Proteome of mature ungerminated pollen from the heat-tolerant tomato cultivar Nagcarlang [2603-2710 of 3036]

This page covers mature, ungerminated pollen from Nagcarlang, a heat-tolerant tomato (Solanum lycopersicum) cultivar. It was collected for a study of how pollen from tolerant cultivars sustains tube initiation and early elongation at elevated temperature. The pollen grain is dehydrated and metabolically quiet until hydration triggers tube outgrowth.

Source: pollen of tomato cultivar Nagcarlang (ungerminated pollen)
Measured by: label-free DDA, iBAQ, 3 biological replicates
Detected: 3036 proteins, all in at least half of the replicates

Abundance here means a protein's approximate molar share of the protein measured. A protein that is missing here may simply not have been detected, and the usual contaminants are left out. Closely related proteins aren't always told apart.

rank,gene_or_accession,protein_name,organism,share (ppm)
2603,CQW23_11549,Solyc03g120280.1.1 Nuclear pore complex protein NUP50A (AHRD V3.3 *** A0A2G2WQ64_CAPBA),Capsicum baccatum,5.2
2604,L195_g011155,Solyc01g067500.3.1 Serine/threonine protein phosphatase 2A regulatory subunit B subunit gamma-like protein (AHRD V3.3 *** A0A2K3PGU2_TRIPR),Trifolium pratense,5.2
2605,CTI12_AA130460,Solyc06g007800.5.1 Mitochondrial inner membrane translocase subunit Tim17/Tim22/Tim23/peroxisomal protein PMP24 (AHRD V3.11 *** tr,Artemisia annua,5.2
2606,Solyc09g092160.2.1beta-galactosidase2,Solyc09g092160.2.1 beta-galactosidase 2,,5.2
2607,A0A2G3BRU7,Solyc10g084140.2.1 Ferrochelatase (AHRD V3.3 *** A0A2G3BRU7_CAPCH),,5.2
2608,T459_22317,Solyc01g098440.3.1 Receptor-like cytosolic serine/threonine-protein kinase RBK2 (AHRD V3.3 *** A0A2G2YZ52_CAPAN),Capsicum annuum,5.2
2609,Solyc11g069270.2.1beta-galactosidase5,Solyc11g069270.2.1 beta-galactosidase 5,,5.1
2610,A0A2G3CJ78,Solyc05g054260.3.1 Kinesin-like protein (AHRD V3.3 *** A0A2G3CJ78_CAPCH),,5.1
2611,CQW23_23418,Solyc10g008560.3.1 Protein root UVB sensitive 6 (AHRD V3.3 *** A0A2G2VRX7_CAPBA),Capsicum baccatum,5.1
2612,O64384,Solyc01g079090.4.1 Protoporphyrinogen oxidase (AHRD V3.3 *** O64384_SOLTU),Solanum lycopersicum,5.1
2613,DM860_011550,Solyc06g072530.3.1 CASP-like protein (AHRD V3.3 *** A0A328D0P9_9ASTE),Cuscuta australis,5.1
2614,Solyc07g064080.4.1amino-terminalregionof,Solyc07g064080.4.1 amino-terminal region of chorein (AHRD V3.3 *** AT3G20720.2),,5.1
2615,CTI12_AA246330,Solyc02g084690.3.1 FG-GAP repeat-containing protein (AHRD V3.3 *** A0A2U1NP74_ARTAN),Artemisia annua,5.1
2616,MAH20.14,Solyc02g150120.1.1 Calcium-binding EF hand family protein (AHRD V3.3 *** Q9FNN0_ARATH),Arabidopsis thaliana,5.1
2617,A0A1U8FLP2,Solyc02g071710.3.1 GDSL esterase/lipase At1g29670-like (AHRD V3.3 *** A0A1U8FLP2_CAPAN),,5.1
2618,L195_g021419,Solyc10g080640.3.1 Calmodulin binding protein (AHRD V3.3 *** A0A2K3N563_TRIPR),Trifolium pratense,5.1
2619,CQW23_28948,Solyc12g095850.2.1 Tryptophan--tRNA ligase (AHRD V3.3 *** A0A2G2VHY5_CAPBA),Capsicum baccatum,5.1
2620,CTI12_AA101520,Solyc02g078980.3.1 TatD related DNase (AHRD V3.3 *** A0A2U1PXB2_ARTAN),Artemisia annua,5.1
2621,A0A2G3B3H7,Solyc12g049590.2.1 1-phosphatidylinositol-3-phosphate 5-kinase FAB1B (AHRD V3.3 *** A0A2G3B3H7_CAPCH),,5.1
2622,At5g19950,Solyc12g006710.3.1 Tudor domain protein (DUF1767) (AHRD V3.3 *** F4K2P4_ARATH),Arabidopsis thaliana,5.1
2623,11435321,Solyc06g082610.5.1 Receptor-like kinase (AHRD V3.11 *** tr,Medicago truncatula,5.1
2624,MNF13.28,Solyc12g094670.1.1 C3H4 type zinc finger protein (DUF23) (AHRD V3.3 *** Q9FM26_ARATH),Arabidopsis thaliana,5.1
2625,Solyc07g054420.2.1folicacidbinding/trans,Solyc07g054420.2.1 folic acid binding / transferase (AHRD V3.3 *** AT2G20830.4),,5.1
2626,At5g37590,Solyc11g011390.3.1 Tetratricopeptide repeat (TPR)-like superfamily protein (AHRD V3.3 *** F4K786_ARATH),Arabidopsis thaliana,5
2627,T459_24175,Solyc12g006960.2.1 Sulfate transporter 3.2 (AHRD V3.3 *** A0A2G2YUG5_CAPAN),Capsicum annuum,5
2628,CQW23_19618,Solyc11g042470.1.1 Tubulin-folding cofactor E (AHRD V3.3 *** A0A2G2W6C5_CAPBA),Capsicum baccatum,5
2629,BVC80_1837g154,Solyc12g042380.2.1 Stress up-regulated Nod 19 (AHRD V3.3 *** A0A200R3S5_9MAGN),Macleaya cordata,5
2630,A0A2U1M9T8,"Solyc10g007040.3.1 Core-2/I-branching beta-1,6-N-acetylglucosaminyltransferase family protein (AHRD V3.3 *** A0A2U1M9T8_ARTAN)",Artemisia annua,5
2631,Solyc02g065400.3.133kDaprecursorproteino,Solyc02g065400.3.1 33kDa precursor protein of oxygen-evolving complex,,5
2632,Solyc11g069950.2.1FtsHprotease,Solyc11g069950.2.1 FtsH protease,,5
2633,A0A2G3CFW0,Solyc05g048820.3.1 Remorin (AHRD V3.3 *** A0A2G3CFW0_CAPCH),,5
2634,T459_25869,Solyc10g085220.3.1 Heparanase-like protein 3 (AHRD V3.3 *** A0A1U8EH62_CAPAN),Capsicum annuum,5
2635,BVC80_1037g26,Solyc10g008800.5.1 Apoptosis inhibitory 5 (AHRD V3.11 *** tr,Macleaya cordata,5
2636,Solyc06g068140.3.1Methyl-CpG-bindingdoma,Solyc06g068140.3.1 Methyl-CpG-binding domain-containing protein .1,,5
2637,CQW23_08561,Solyc04g008740.3.1 Pyruvate kinase (AHRD V3.3 *** A0A2G2X9H8_CAPBA),Capsicum baccatum,5
2638,T459_16106,Solyc06g005380.3.1 F-box protein (AHRD V3.3 *** A0A1U8H630_CAPAN),Capsicum annuum,4.9
2639,CTI12_AA159790,Solyc10g005620.3.1 FAD/NAD(P)-binding oxidoreductase family protein (AHRD V3.3 *** A0A2U1PF28_ARTAN),Artemisia annua,4.9
2640,Solyc11g062360.2.1transferringglycosylgr,Solyc11g062360.2.1 transferring glycosyl group transferase (AHRD V3.3 *** AT5G12260.1),,4.9
2641,CQW23_29751,Solyc10g051340.2.1 Adenylyl cyclase-associated protein (AHRD V3.3 *** A0A2G2VCG1_CAPBA),Capsicum baccatum,4.9
2642,Solyc03g053010.4.1C18orf8(AHRDV3.3***AT3,Solyc03g053010.4.1 C18orf8 (AHRD V3.3 *** AT3G12010.1),,4.9
2643,Solyc10g083760.3.1chloroplastthreoninede,Solyc10g083760.3.1 chloroplast threonine deaminase.1,,4.9
2644,At1g51560,Solyc06g063290.3.1 Pyridoxamine 5-phosphate oxidase family protein (AHRD V3.3 *** Q9C8K8_ARATH),Arabidopsis thaliana,4.9
2645,Q8SAG1,Solyc03g005250.5.1 ATP sulfurylase (AHRD V3.11 *** tr,Glycine max,4.8
2646,O22445,Solyc12g049270.3.1 Developmentally regulated GTP binding protein (AHRD V3.3 *** O22445_PEA),Pisum sativum,4.8
2647,CTI12_AA044550,Solyc05g050320.4.1 Glycosyl hydrolase superfamily protein (AHRD V3.3 *** A0A2U1QD96_ARTAN),Artemisia annua,4.8
2648,A0A1J3HAZ7,"Solyc03g119280.3.1 Histidine--tRNA ligase (AHRD V3.3 *** A0A1J3HAZ7_NOCCA),Pfam:PF13393",Noccaea caerulescens,4.8
2649,A0A2U1PNY5,"Solyc05g055900.3.1 Heme oxygenase-like, multi-helical, HAD-like domain protein (AHRD V3.3 *** A0A2U1PNY5_ARTAN)",Artemisia annua,4.8
2650,Solyc03g098180.3.1DHH.1,Solyc03g098180.3.1 DHH.1,,4.8
2651,F4JYA0,"Solyc11g070090.1.1 AslB, putative (DUF239) (AHRD V3.3 *** F4JYA0_ARATH)",Arabidopsis thaliana,4.7
2652,Solyc09g010520.3.1ADP-ribosylationfactor,Solyc09g010520.3.1 ADP-ribosylation factor GTPase-activating protein.1,,4.7
2653,A0A2G3CX14,Solyc03g082910.4.1 Acyl-CoA-binding domain-containing protein 2 (AHRD V3.3 *** A0A2G3CX14_CAPCH),,4.7
2654,Solyc12g006400.2.1Unknownprotein,Solyc12g006400.2.1 Unknown protein,,4.7
2655,LE_TR15470_c7_g1_i1_g.49204,Solyc06g083920.4.1 Sn1-specific diacylglycerol lipase alpha (AHRD V3.3 *** A0A1J3GGI5_NOCCA),Noccaea caerulescens,4.7
2656,A0A1U8EMR2,"Solyc10g005110.3.1 Oxygen-dependent coproporphyrinogen-III oxidase, chloroplastic (AHRD V3.3 *** A0A1U8EMR2_CAPAN)",Capsicum annuum,4.7
2657,B6U5B2,Solyc12g038370.2.1 Single-stranded DNA-binding protein (AHRD V3.3 *** B6U5B2_MAIZE),Zea mays,4.7
2658,BVC80_1065g101,Solyc03g111815.1.1 Sieve element occlusion (AHRD V3.3 *** A0A200RCW8_9MAGN),Macleaya cordata,4.7
2659,A0A1U8FIH2,Solyc02g067060.3.1 Hexosyltransferase (AHRD V3.3 *** A0A1U8FIH2_CAPAN),Capsicum annuum,4.7
2660,Solyc07g062090.3.1calcium/calcium/calmod,Solyc07g062090.3.1 calcium/calcium/calmodulin-dependent Serine/Threonine-kinase (AHRD V3.3 *** AT2G47010.2),,4.7
2661,LOC109010518,Solyc12g038340.2.1 translation initiation factor eIF-2B subunit delta-like (AHRD V3.3 *** A0A2I4GSP7_9ROSI),Juglans regia,4.6
2662,A0A2G2WE05,"Solyc07g053830.3.1 ADP,ATP carrier protein, mitochondrial (AHRD V3.3 *** A0A2G2WE05_CAPBA)",Capsicum baccatum,4.6
2663,CTI12_AA031420,Solyc12g010990.3.1 Nucleotide/sugar transporter family protein (AHRD V3.3 *** A0A2U1QA65_ARTAN),Artemisia annua,4.6
2664,T459_31957,Solyc08g005800.4.1 Pectin acetylesterase (AHRD V3.3 *** A0A1U8F2I8_CAPAN),Capsicum annuum,4.6
2665,BVC80_9097g7,Solyc10g086430.3.1 WD40 repeat (AHRD V3.3 *** A0A200QES9_9MAGN),Macleaya cordata,4.6
2666,LOC606305,Solyc07g066210.3.1 Chloride channel protein (AHRD V3.3 *** Q9ARC6_SOLLC),Solanum lycopersicum,4.6
2667,LOC108987678,Solyc04g015990.2.1 cation/H(+) antiporter 28-like (AHRD V3.3 *** A0A2I4E9X5_9ROSI),Juglans regia,4.6
2668,LOC108996921,Solyc09g055260.4.1 E3 ubiquitin-protein ligase listerin (AHRD V3.3 *** A0A2I4FA41_9ROSI),Juglans regia,4.6
2669,CQW23_26889,Solyc11g066770.3.1 AP-2 complex subunit alpha (AHRD V3.3 *** A0A2G2VQ36_CAPBA),Capsicum baccatum,4.6
2670,TBK10,Solyc03g120810.4.1 Kinesin-like protein (AHRD V3.3 *** Q9AVP4_TOBAC),Nicotiana tabacum,4.5
2671,J7ES67,Solyc08g074620.3.1 Polyphenol oxidase (AHRD V3.3 *** J7ES67_NICBE),Nicotiana benthamiana,4.5
2672,LOC109011922,Solyc10g078950.2.1 carbon catabolite repressor protein 4 homolog 1-like (AHRD V3.3 *** A0A2I4GY99_9ROSI),Juglans regia,4.5
2673,CTI12_AA229560,Solyc12g096450.2.1 Zinc finger protein (AHRD V3.3 *** A0A2U1NTB4_ARTAN),Artemisia annua,4.4
2674,plc3,Solyc05g052760.4.1 Phosphoinositide phospholipase C (AHRD V3.3 *** O49952_SOLTU),Solanum lycopersicum,4.4
2675,BVC80_1777g50,Solyc05g013070.3.1 Protein kinase domain (AHRD V3.3 *** A0A200QP76_9MAGN),Macleaya cordata,4.4
2676,T459_01605,Solyc01g006360.4.1 Callose synthase 9 (AHRD V3.3 *** A0A2G3AHT3_CAPAN),Capsicum annuum,4.4
2677,A0A2U1LK20,"Solyc01g112240.4.1 Alpha-1,3-mannosyl-glycoprotein 2-beta-N-acetylglucosaminyltransferase (AHRD V3.3 *** A0A2U1LK20_ARTAN)",Artemisia annua,4.4
2678,PHOX3,Octicosapeptide/Phox/Bem1p (PB1) domain-containing protein / tetratricopeptide repeat (TPR)-containing protein,Arabidopsis thaliana,4.4
2679,A0A2G2ZD82,Solyc06g073587.1.1 Cysteine proteinase inhibitor (AHRD V3.3 *-* A0A2G2ZD82_CAPAN),Capsicum annuum,4.4
2680,At1g74150,Solyc03g114960.4.1 Galactose oxidase/kelch repeat superfamily protein (AHRD V3.3 *** A0A1P8ATP8_ARATH),Arabidopsis thaliana,4.4
2681,LOC100281210,Solyc02g087550.3.1 Core-2/I-branching beta-16-N-acetylglucosaminyltransferase family protein (AHRD V3.3 *** B6ST68_MAIZE),Zea mays,4.4
2682,TAPDE_003697,Solyc02g088550.4.1 Ubiquitin conjugation factor E4 (AHRD V3.3 *-* R4XJD8_TAPDE),Taphrina deformans,4.4
2683,LOC109007921,Solyc03g121580.3.1 WD-40 repeat-containing protein MSI4-like (AHRD V3.3 *** A0A2I4GHJ4_9ROSI),Juglans regia,4.4
2684,A0A2G3C2E2,Solyc07g065890.3.1 Uridine kinase (AHRD V3.3 *** A0A2G3C2E2_CAPCH),,4.4
2685,A0A2G3AV10,Solyc01g105420.4.1 Phospho-2-dehydro-3-deoxyheptonate aldolase (AHRD V3.3 *** A0A2G3AV10_CAPCH),,4.4
2686,A0A2G2YXI5,"Solyc01g094290.3.1 K(+) efflux antiporter 1, chloroplastic (AHRD V3.3 *** A0A2G2YXI5_CAPAN)",Capsicum annuum,4.3
2687,T459_34136,Solyc06g073930.4.1 Ubiquitin carboxyl-terminal hydrolase 8 (AHRD V3.3 *** A0A1U8HC37_CAPAN),Capsicum annuum,4.3
2688,A0A2G3CBW1,Solyc06g082220.4.1 Transcription initiation factor TFIID subunit 15b (AHRD V3.3 *-* A0A2G3CBW1_CAPCH),,4.3
2689,At4g11860,Solyc08g080110.4.1 FAM63A-like protein (DUF544) (AHRD V3.11 *-* tr,Arabidopsis thaliana,4.3
2690,CQW23_11505,Solyc03g121950.3.1 Polyadenylate-binding protein-interacting protein 3 (AHRD V3.3 *** A0A2G2WPZ4_CAPBA),Capsicum baccatum,4.3
2691,TNO1,Trans-Golgi network-localized SYP41-interacting protein 1,Arabidopsis thaliana,4.3
2692,A0A2G2XML6,"Solyc08g074550.3.1 Threonine--tRNA ligase, cytoplasmic (AHRD V3.3 *** A0A2G2XML6_CAPBA)",Capsicum baccatum,4.2
2693,Solyc01g006540.4.1lipoxygenaseC,Solyc01g006540.4.1 lipoxygenase C,,4.2
2694,Solyc01g090780.3.1CCR4-NOTtranscriptionc,Solyc01g090780.3.1 CCR4-NOT transcription complex subunit.1,,4.2
2695,At3g28720,Solyc02g087720.1.1 Transmembrane protein (AHRD V3.3 *** Q9LHA3_ARATH),Arabidopsis thaliana,4.2
2696,MXK3.20,Solyc05g051560.5.1 Mitochondrial substrate carrier family protein (AHRD V3.11 *** tr,Arabidopsis thaliana,4.2
2697,BVC80_1773g26,Solyc06g074770.4.1 U box domain (AHRD V3.3 *** A0A200QNU0_9MAGN),Macleaya cordata,4.2
2698,Solyc08g006420.3.1nucleoporin(AHRDV3.3**,Solyc08g006420.3.1 nucleoporin (AHRD V3.3 *** AT4G31570.3),,4.2
2699,GA_TR2370_c0_g1_i1_g.7801,Solyc08g079520.3.1 SNARE-interacting protein KEULE (AHRD V3.3 *** A0A1J3CBK9_NOCCA),Noccaea caerulescens,4.1
2700,LOC109016637,Solyc10g045550.2.1 ras-related protein RABA2a (AHRD V3.3 *** A0A2I4HEM8_9ROSI),Juglans regia,4.1
2701,Solyc04g076060.3.1tft10,Solyc04g076060.3.1 tft10,,4.1
2702,Solyc09g074940.3.1(DB240)meloidogyne-ind,Solyc09g074940.3.1 (DB240) meloidogyne-induced giant cell protein,,4.1
2703,T459_03567,Solyc04g049490.3.1 Vacuolar protein sorting-associated protein 53 A (AHRD V3.3 *** A0A2G3AN71_CAPAN),Capsicum annuum,4.1
2704,ATEH2,Solyc02g038812.1.1 Calcium-binding EF hand family protein (AHRD V3.3 *** A0A1P8APZ6_ARATH),Arabidopsis thaliana,4.1
2705,CTI12_AA324520,Solyc04g072010.3.1 Carboxypeptidase D (AHRD V3.3 *** A0A2U1MZB8_ARTAN),Artemisia annua,4.1
2706,CTI12_AA243350,Solyc04g072240.3.1 Oxidoreductase (AHRD V3.3 *** A0A2U1NRZ1_ARTAN),Artemisia annua,4
2707,A0A0U9HNH5,Solyc08g077200.4.1 Ribose-phosphate pyrophosphokinase (AHRD V3.3 *** A0A0U9HNH5_KLENI),Klebsormidium nitens,4
2708,CQW23_23419,Solyc10g008570.3.1 Pentatricopeptide repeat-containing protein (AHRD V3.3 *** A0A2G2VRV6_CAPBA),Capsicum baccatum,4
2709,ZOSMA_8G00420,Solyc01g108270.5.1 Leucine-rich repeat protein kinase family protein (AHRD V3.11 *** tr,Zostera marina,4
2710,LOC109004412,Solyc02g031770.5.1 ATP synthase mitochondrial F1 complex assembly factor 1-like (AHRD V3.11 *** tr,Juglans regia,4